Rattus norvegicus Fmn2, Formin 2

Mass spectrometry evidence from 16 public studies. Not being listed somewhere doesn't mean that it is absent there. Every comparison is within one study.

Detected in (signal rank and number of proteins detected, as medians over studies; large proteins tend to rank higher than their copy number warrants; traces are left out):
- brain [#2300 of 6100 (2 studies, 1800 to 2800)]
- frontal cortex [#2500 of 5800 (2 studies, 2300 to 2700)]
- spinal cord [#2900 of 6900 (2 studies, 1200 to 4600)]
- neurointermediate lobe of pituitary [#2900 of 7000 (1 study)]
- hippocampus [#2800 of 5000 (4 studies, 910 to 3300)]
- cerebral cortex [#2600 of 3900 (1 study)]
- nucleus accumbens [#3200 of 5900 (2 studies, 2700 to 3700)]
- cerebellum molecular layer [#3100 of 5100 (1 study)]
- trigeminal ganglion [#3000 of 4800 (1 study)]
- cerebellar white matter [#3100 of 4900 (1 study)]
- INS-1E cells [#6800 of 10000 (1 study)]

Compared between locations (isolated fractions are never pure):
- membrane fraction vs total lysate — Rattus norvegicus INS-1E cells — 2.2× higher (n=3)